Proteome changes in human PSN1 pancreatic cancer cells after combined PRMT5 inhibition and indisulam (rows 1–197 of 790)

PSN1 pancreatic cancer cells were exposed for 96 hours to the PRMT5 inhibitor JNJ-64619178 (4 nM) together with indisulam (200 nM), or to DMSO. PRMT5 symmetrically dimethylates arginines on spliceosomal Sm proteins and other substrates. Indisulam is a molecular glue that recruits the splicing factor RBM39 to the DCAF15 ubiquitin ligase for degradation. The study proposes that cells adapt to PRMT5 inhibitors by raising RNA-binding proteins such as RBM39, and that co-treatment blocks this adaptation.

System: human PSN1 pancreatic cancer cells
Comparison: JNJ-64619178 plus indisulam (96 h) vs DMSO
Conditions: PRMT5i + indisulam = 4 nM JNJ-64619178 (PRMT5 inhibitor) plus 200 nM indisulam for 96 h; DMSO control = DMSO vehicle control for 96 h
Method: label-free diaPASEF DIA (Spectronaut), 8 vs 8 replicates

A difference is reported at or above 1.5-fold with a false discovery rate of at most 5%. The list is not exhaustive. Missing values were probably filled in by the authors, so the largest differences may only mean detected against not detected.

Of 8902 proteins compared, 268 were higher and 522 lower in “PRMT5i + indisulam” than in “DMSO control”.

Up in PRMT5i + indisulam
SNRPN, Small nuclear ribonucleoprotein-associated protein N [P63162]	12x, 8/8 agree
PRPF39, Pre-mRNA-processing factor 39 [Q86UA1]	4.3x, 8/8 agree
ARG1, Arginase-1 [P05089]	3.9x, 7/8 agree
CA9, Carbonic anhydrase 9 [Q16790]	2.9x, 8/8 agree
PTBP2, Polypyrimidine tract-binding protein 2 [Q9UKA9]	2.9x, 8/8 agree
CYRIA, CYFIP-related Rac1 interactor A [Q9H0Q0]	2.8x, 8/8 agree
CA12, Carbonic anhydrase 12 [O43570]	2.7x, 7/8 agree
ANKRD46, Ankyrin repeat domain-containing protein 46 [Q86W74]	2.7x, 6/8 agree
STOM, Stomatin [P27105]	2.5x, 6/8 agree
SC5D, Lathosterol oxidase [O75845]	2.5x, 7/8 agree
MACIR, Macrophage immunometabolism regulator [Q96GV9]	2.5x, 7/8 agree
DNAL1, Dynein axonemal light chain 1 [Q4LDG9]	2.4x, 8/8 agree
ZG16B, Pancreatic adenocarcinoma up-regulated factor [Q96DA0]	2.4x, 8/8 agree
GSDMA, Gasdermin-A [Q96QA5]	2.4x, 6/8 agree
NCCRP1, F-box only protein 50 [Q6ZVX7]	2.3x, 6/8 agree
VGF, Neurosecretory protein VGF [O15240]	2.3x, 8/8 agree
HOXC4, Homeobox protein Hox-C4 [P09017]	2.3x, 7/8 agree
PPP1R3E, Protein phosphatase 1 regulatory subunit 3E [Q9H7J1]	2.3x, 8/8 agree
EAPP, E2F-associated phosphoprotein [Q56P03]	2.3x, 8/8 agree
B3GNT7, UDP-GlcNAc:betaGal beta-1,3-N-acetylglucosaminyltransferase 7 [Q8NFL0]	2.2x, 8/8 agree
TIGD1, Tigger transposable element-derived protein 1 [Q96MW7]	2.2x, 8/8 agree
GSTT2/GSTT2B, Glutathione S-transferase theta-2 [P0CG29]	2.2x, 6/8 agree
MKI67, Proliferation marker protein Ki-67 [P46013]	2.2x, 8/8 agree
CYP1A1, Cytochrome P450 1A1 [P04798]	2.2x, 8/8 agree
AURKA, Aurora kinase A [O14965]	2.2x, 7/8 agree
C12orf60, Uncharacterized protein C12orf60 [Q5U649]	2.2x, 7/8 agree
CPA4, Carboxypeptidase A4 [Q9UI42]	2.2x, 7/8 agree
IVNS1ABP, Influenza virus NS1A-binding protein [Q9Y6Y0]	2.1x, 8/8 agree
ACTMAP, Actin maturation protease [Q5BKX5]	2.1x, 7/8 agree
ZNF92, Zinc finger protein 92 [Q03936]	2.1x, 8/8 agree
FAM83D, Protein FAM83D [Q9H4H8]	2.1x, 8/8 agree
CLK4, Dual specificity protein kinase CLK4 [Q9HAZ1]	2.1x, 8/8 agree
SEMA3C, Semaphorin-3C [Q99985]	2.1x, 8/8 agree
COL12A1, Collagen alpha-1(XII) chain [Q99715]	2.1x, 8/8 agree
AGT, Angiotensinogen [P01019]	2.1x, 8/8 agree
CFAP97, Cilia- and flagella-associated protein 97 [Q9P2B7]	2.1x, 8/8 agree
MTFR2, Mitochondrial fission regulator 2 [Q6P444]	2.1x, 7/8 agree
ALPP/ALPG, Alkaline phosphatase, placental type [P05187]	2.1x, 8/8 agree
METAP2, Methionine aminopeptidase 2 [P50579]	2.1x, 8/8 agree
C3orf33, Protein C3orf33 [Q6P1S2]	2.1x, 8/8 agree
DHPS, Deoxyhypusine synthase [P49366]	2.1x, 8/8 agree
CCNB2, G2/mitotic-specific cyclin-B2 [O95067]	2.1x, 7/8 agree
BNIP3L, BCL2/adenovirus E1B 19 kDa protein-interacting protein 3-like [O60238]	2x, 8/8 agree
UBE2T, Ubiquitin-conjugating enzyme E2 T [Q9NPD8]	2x, 7/8 agree
HMOX1, Heme oxygenase 1 [P09601]	2x, 6/8 agree
SKP2, S-phase kinase-associated protein 2 [Q13309]	2x, 8/8 agree
SNAPC3, snRNA-activating protein complex subunit 3 [Q92966]	2x, 8/8 agree
ZNRF2, E3 ubiquitin-protein ligase ZNRF2 [Q8NHG8]	2x, 8/8 agree
TTK, Dual specificity protein kinase TTK [P33981]	2x, 7/8 agree
L1CAM, Neural cell adhesion molecule L1 [P32004]	2x, 8/8 agree
DUSP9, Dual specificity protein phosphatase 9 [Q99956]	2x, 8/8 agree
APOBEC3B, DNA dC->dU-editing enzyme APOBEC-3B [Q9UH17]	2x, 8/8 agree
CNNM1, Metal transporter CNNM1 [Q9NRU3]	1.9x, 8/8 agree
ORC6, Origin recognition complex subunit 6 [Q9Y5N6]	1.9x, 7/8 agree
CDCA3, Cell division cycle-associated protein 3 [Q99618]	1.9x, 8/8 agree
TAGLN, Transgelin [Q01995]	1.9x, 8/8 agree
PTS, 6-pyruvoyl tetrahydrobiopterin synthase [Q03393]	1.9x, 8/8 agree
HMGCR, 3-hydroxy-3-methylglutaryl-coenzyme A reductase [P04035]	1.9x, 8/8 agree
FABP3, Fatty acid-binding protein, heart [P05413]	1.9x, 8/8 agree
CLK1, Dual specificity protein kinase CLK1 [P49759]	1.9x, 8/8 agree
KIF11, Kinesin-like protein KIF11 [P52732]	1.9x, 8/8 agree
MAP1LC3B2/MAP1LC3B, Microtubule-associated protein 1 light chain 3 beta 2 [A6NCE7]	1.9x, 8/8 agree
NUDT1, Oxidized purine nucleoside triphosphate hydrolase [P36639]	1.9x, 8/8 agree
KIF4A, Chromosome-associated kinesin KIF4A [O95239]	1.9x, 8/8 agree
PAG1, Phosphoprotein associated with glycosphingolipid-enriched microdomains 1 [Q9NWQ8]	1.9x, 8/8 agree
KDM3A, Lysine-specific demethylase 3A [Q9Y4C1]	1.9x, 8/8 agree
CKAP2, Cytoskeleton-associated protein 2 [Q8WWK9]	1.9x, 6/8 agree
DLGAP5, Disks large-associated protein 5 [Q15398]	1.9x, 8/8 agree
APOE, Apolipoprotein E [P02649]	1.9x, 8/8 agree
BIRC5, Baculoviral IAP repeat-containing protein 5 [O15392]	1.9x, 8/8 agree
PTGDS, Prostaglandin-H2 D-isomerase [P41222]	1.9x, 8/8 agree
PEG10, Retrotransposon-derived protein PEG10 [Q86TG7]	1.9x, 8/8 agree
HYAL4, Hyaluronidase-4 [Q2M3T9]	1.9x, 8/8 agree
PRPF38B, Pre-mRNA-splicing factor 38B [Q5VTL8]	1.9x, 8/8 agree
ASPHD1, Aspartate beta-hydroxylase domain-containing protein 1 [Q5U4P2]	1.9x, 8/8 agree
ABCG2, Broad substrate specificity ATP-binding cassette transporter ABCG2 [Q9UNQ0]	1.8x, 7/8 agree
TNKS2, Poly [ADP-ribose] polymerase tankyrase-2 [Q9H2K2]	1.8x, 8/8 agree
PKMYT1, Membrane-associated tyrosine- and threonine-specific cdc2-inhibitory kinase [Q99640]	1.8x, 8/8 agree
RRM1, Ribonucleoside-diphosphate reductase large subunit [P23921]	1.8x, 8/8 agree
SRRM1, Serine/arginine repetitive matrix protein 1 [Q8IYB3]	1.8x, 8/8 agree
SUV39H1, Histone-lysine N-methyltransferase SUV39H1 [O43463]	1.8x, 8/8 agree
CREBZF, CREB/ATF bZIP transcription factor [Q9NS37]	1.8x, 7/8 agree
CDK11A, Cyclin dependent kinase 11A [Q5QPR3]	1.8x, 8/8 agree
ARHGDIB, Rho GDP-dissociation inhibitor 2 [P52566]	1.8x, 8/8 agree
KIF18A, Kinesin-like protein KIF18A [Q8NI77]	1.8x, 7/8 agree
SAYSD1, SAYSvFN domain-containing protein 1 [Q9NPB0]	1.8x, 8/8 agree
OAS1, 2'-5'-oligoadenylate synthase 1 [P00973]	1.8x, 8/8 agree
IFITM3, Interferon-induced transmembrane protein 3 [Q01628]	1.8x, 8/8 agree
FAM200C, Protein FAM200C [Q8IZ13]	1.8x, 8/8 agree
FBXO3, F-box only protein 3 [Q9UK99]	1.8x, 8/8 agree
CHKA, Choline kinase alpha [P35790]	1.8x, 8/8 agree
RBPMS, RNA-binding protein with multiple splicing [Q93062]	1.8x, 6/8 agree
FABP6, Gastrotropin [P51161]	1.8x, 8/8 agree
EDIL3, EGF-like repeat and discoidin I-like domain-containing protein 3 [O43854]	1.8x, 8/8 agree
SRPX, Sushi repeat-containing protein SRPX [P78539]	1.8x, 6/8 agree
KIF20A, Kinesin-like protein KIF20A [O95235]	1.8x, 7/8 agree
OSBPL10, Oxysterol-binding protein-related protein 10 [Q9BXB5]	1.8x, 8/8 agree
PCSK9, Proprotein convertase subtilisin/kexin type 9 [Q8NBP7]	1.8x, 7/8 agree

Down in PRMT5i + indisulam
SLC29A2, Equilibrative nucleoside transporter 2 [Q14542]	8.1x, 8/8 agree
AGA, N(4)-(beta-N-acetylglucosaminyl)-L-asparaginase [P20933]	7.2x, 8/8 agree
FAN1, Fanconi-associated nuclease 1 [Q9Y2M0]	5.7x, 8/8 agree
METAP1D, Methionine aminopeptidase 1D, mitochondrial [Q6UB28]	5.7x, 8/8 agree
SLC7A11, Cystine/glutamate transporter [Q9UPY5]	5x, 8/8 agree
CYP4V2, Cytochrome P450 4V2 [Q6ZWL3]	4.9x, 8/8 agree
CLYBL, Citramalyl-CoA lyase, mitochondrial [Q8N0X4]	4.3x, 8/8 agree
PGGHG, Protein-glucosylgalactosylhydroxylysine glucosidase [Q32M88]	4.3x, 8/8 agree
MROH1, Maestro heat-like repeat-containing protein family member 1 [Q8NDA8]	4.2x, 8/8 agree
DTNB, Dystrobrevin beta [O60941]	4.2x, 7/8 agree
H1-1, Histone H1.1 [Q02539]	4.2x, 8/8 agree
ITGA3, Integrin alpha-3 [P26006]	4.1x, 8/8 agree
MFSD8, Major facilitator superfamily domain containing 8 [A0A286YEV4]	4.1x, 8/8 agree
ALDH1L2, Mitochondrial 10-formyltetrahydrofolate dehydrogenase [Q3SY69]	4x, 8/8 agree
MICAL1, [F-actin]-monooxygenase MICAL1 [Q8TDZ2]	3.9x, 8/8 agree
PLGRKT, Plasminogen receptor (KT) [Q9HBL7]	3.9x, 8/8 agree
TMEM44, Transmembrane protein 44 [Q2T9K0]	3.8x, 8/8 agree
HGSNAT, Heparan-alpha-glucosaminide N-acetyltransferase [Q68CP4]	3.8x, 8/8 agree
ADGRE2, Adhesion G protein-coupled receptor E2 [Q9UHX3]	3.8x, 8/8 agree
MUC5AC, Mucin-5AC [P98088]	3.6x, 8/8 agree
GK5, Glycerol kinase 5 [Q6ZS86]	3.6x, 8/8 agree
HDHD2, Haloacid dehalogenase-like hydrolase domain-containing protein 2 [Q9H0R4]	3.5x, 8/8 agree
ABCC3, ATP-binding cassette sub-family C member 3 [O15438]	3.5x, 8/8 agree
CRACR2B, EF-hand calcium-binding domain-containing protein 4A [Q8N4Y2]	3.5x, 8/8 agree
OPLAH, 5-oxoprolinase [O14841]	3.4x, 8/8 agree
CHAC1, Glutathione-specific gamma-glutamylcyclotransferase 1 [Q9BUX1]	3.4x, 8/8 agree
PHYKPL, 5-phosphohydroxy-L-lysine phospho-lyase [Q8IUZ5]	3.4x, 8/8 agree
TMEM67, Meckelin [Q5HYA8]	3.3x, 8/8 agree
CERS4, Ceramide synthase 4 [Q9HA82]	3.3x, 8/8 agree
MYO5C, Unconventional myosin-Vc [Q9NQX4]	3.2x, 8/8 agree
MAPDA, N6-Methyl-AMP deaminase [Q6DHV7]	3.2x, 8/8 agree
LETMD1, LETM1 domain-containing protein 1 [Q6P1Q0]	3.1x, 8/8 agree
PLXNB1, Plexin-B1 [O43157]	3.1x, 8/8 agree
FANCL, FA complementation group L [A0A8Q3SIE7]	3.1x, 7/8 agree
PCK2, Phosphoenolpyruvate carboxykinase [GTP], mitochondrial [Q16822]	3.1x, 8/8 agree
TMEM161B, Transmembrane protein 161B [Q8NDZ6]	3.1x, 8/8 agree
TEP1, Telomerase protein component 1 [Q99973]	3.1x, 8/8 agree
CTHRC1, Collagen triple helix repeat-containing protein 1 [Q96CG8]	3x, 8/8 agree
PIEZO1, Piezo-type mechanosensitive ion channel component 1 [Q92508]	3x, 8/8 agree
NIT1, Deaminated glutathione amidase [Q86X76]	2.9x, 8/8 agree
SMPDL3A, Cyclic GMP-AMP phosphodiesterase SMPDL3A [Q92484]	2.9x, 8/8 agree
CENATAC, Centrosomal AT-AC splicing factor [Q86UT8]	2.9x, 8/8 agree
PAXX, Protein PAXX [Q9BUH6]	2.9x, 8/8 agree
RWDD2B, RWD domain-containing protein 2B [P57060]	2.9x, 8/8 agree
SLC33A1, Acetyl-coenzyme A transporter 1 [O00400]	2.9x, 8/8 agree
ALKBH3, Alpha-ketoglutarate-dependent dioxygenase alkB homolog 3 [Q96Q83]	2.9x, 8/8 agree
MOCOS, Molybdenum cofactor sulfurase [Q96EN8]	2.9x, 8/8 agree
CFAP410, Cilia- and flagella-associated protein 410 [O43822]	2.9x, 8/8 agree
NIBAN1, Protein Niban 1 [Q9BZQ8]	2.8x, 8/8 agree
NBEAL2, Neurobeachin-like protein 2 [Q6ZNJ1]	2.8x, 8/8 agree
CUL7, Cullin-7 [Q14999]	2.8x, 8/8 agree
HDDC3, Guanosine-3',5'-bis(diphosphate) 3'-pyrophosphohydrolase MESH1 [Q8N4P3]	2.8x, 8/8 agree
MST1R, Macrophage-stimulating protein receptor [Q04912]	2.7x, 8/8 agree
GALT, Galactose-1-phosphate uridylyltransferase [P07902]	2.7x, 8/8 agree
POMT1, Protein O-mannosyl-transferase 1 [Q9Y6A1]	2.7x, 8/8 agree
GGCX, Vitamin K-dependent gamma-carboxylase [P38435]	2.7x, 8/8 agree
PREPL, Prolyl endopeptidase-like [Q4J6C6]	2.7x, 8/8 agree
C15orf40, UPF0235 protein C15orf40 [Q8WUR7]	2.7x, 8/8 agree
RNF170, E3 ubiquitin-protein ligase RNF170 [Q96K19]	2.7x, 8/8 agree
DMAC2L, Distal membrane arm assembly component 2 like [G3V467]	2.7x, 8/8 agree
ACTR1B, Beta-centractin [P42025]	2.7x, 8/8 agree
HSD17B8, (3R)-3-hydroxyacyl-CoA dehydrogenase [Q92506]	2.6x, 8/8 agree
BBS1, BBSome complex member BBS1 [Q8NFJ9]	2.6x, 8/8 agree
SETD6, N-lysine methyltransferase SETD6 [Q8TBK2]	2.6x, 8/8 agree
NDOR1, NADPH-dependent diflavin oxidoreductase 1 [Q9UHB4]	2.6x, 8/8 agree
TYMP, Thymidine phosphorylase [P19971]	2.6x, 8/8 agree
ITGB3, Integrin beta-3 [P05106]	2.6x, 8/8 agree
SFXN2, Sideroflexin-2 [Q96NB2]	2.6x, 8/8 agree
MAN2B2, Epididymis-specific alpha-mannosidase [Q9Y2E5]	2.5x, 8/8 agree
LHPP, Phospholysine phosphohistidine inorganic pyrophosphate phosphatase [Q9H008]	2.5x, 8/8 agree
CBS, Cystathionine beta-synthase [P35520]	2.5x, 8/8 agree
SCLY, Selenocysteine lyase [Q96I15]	2.5x, 8/8 agree
HACL1, 2-hydroxyacyl-CoA lyase 1 [Q9UJ83]	2.5x, 8/8 agree
RUSF1, RUS family member 1 [Q96GQ5]	2.5x, 8/8 agree
DOCK6, Dedicator of cytokinesis protein 6 [Q96HP0]	2.5x, 8/8 agree
TRIM36, E3 ubiquitin-protein ligase TRIM36 [Q9NQ86]	2.5x, 8/8 agree
GGPS1, Geranylgeranyl pyrophosphate synthase [O95749]	2.4x, 8/8 agree
AKR1A1, Aldo-keto reductase family 1 member A1 [P14550]	2.4x, 8/8 agree
RPAIN, RPA-interacting protein [Q86UA6]	2.4x, 8/8 agree
CTH, Cystathionine gamma-lyase [P32929]	2.4x, 8/8 agree
NTSR1, Neurotensin receptor type 1 [P30989]	2.4x, 8/8 agree
EEF2K, Eukaryotic elongation factor 2 kinase [O00418]	2.4x, 8/8 agree
DHRS1, Dehydrogenase/reductase SDR family member 1 [Q96LJ7]	2.4x, 8/8 agree
ACADVL, Very long-chain specific acyl-CoA dehydrogenase, mitochondrial [P49748]	2.4x, 8/8 agree
UQCC4, Ubiquinol-cytochrome c reductase complex assembly factor 4 [Q4G0I0]	2.4x, 7/8 agree
AGR2, Anterior gradient protein 2 homolog [O95994]	2.3x, 7/8 agree
NEK1, Serine/threonine-protein kinase Nek1 [Q96PY6]	2.3x, 8/8 agree
LMF1, Lipase maturation factor 1 [Q96S06]	2.3x, 8/8 agree
COL7A1, Collagen alpha-1(VII) chain [Q02388]	2.3x, 8/8 agree
SORCS2, VPS10 domain-containing receptor SorCS2 [Q96PQ0]	2.3x, 8/8 agree
MFSD4B, Sodium-dependent glucose transporter 1 [Q5TF39]	2.3x, 7/8 agree
IDUA, Alpha-L-iduronidase [P35475]	2.3x, 8/8 agree
SOX6, Transcription factor SOX-6 [P35712]	2.3x, 8/8 agree
PHKG2, Phosphorylase b kinase gamma catalytic chain, liver/testis isoform [P15735]	2.3x, 8/8 agree
TPP1, Tripeptidyl-peptidase 1 [O14773]	2.3x, 8/8 agree
TM7SF2, Delta(14)-sterol reductase TM7SF2 [O76062]	2.3x, 8/8 agree
TSPAN6, Tetraspanin-6 [O43657]	2.3x, 8/8 agree
NDUFAF7, Protein arginine methyltransferase NDUFAF7, mitochondrial [Q7L592]	2.3x, 8/8 agree
STRA6, Receptor for retinol uptake STRA6 [Q9BX79]	2.3x, 8/8 agree

RBM39 is lower in every treated sample, consistent with indisulam-driven degradation, and the Fanconi-associated nuclease FAN1 is among the strongest decreases. Several proteins of cystine uptake and glutathione turnover fall, including SLC7A11, CHAC1 and OPLAH. Mitotic proteins such as MKI67, AURKA, KIF18A and CDCA3 rise, and the small nuclear ribonucleoprotein-associated protein SNRPN shows the largest increase. The eight measurements per group are repeat runs of about four cultures, so they are not eight independent samples.